Rhodotorula toruloides RHTO_05268 SigF-like NTF2-like domain-containing protein [M7WML8]

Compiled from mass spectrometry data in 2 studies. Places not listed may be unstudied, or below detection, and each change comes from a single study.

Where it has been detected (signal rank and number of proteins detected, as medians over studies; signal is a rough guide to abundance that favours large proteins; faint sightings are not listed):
  cultured cells — no. 1400 of 2800 (1 study)

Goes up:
  120 h stationary phase vs 48 h exponential phase [Rhodotorula toruloides cells grown on xylose in batch bioreactors]: 7.4-fold (n=3)
  168 h late stationary phase vs 48 h exponential phase [Rhodotorula toruloides cells grown on xylose in batch bioreactors]: 11-fold (n=3)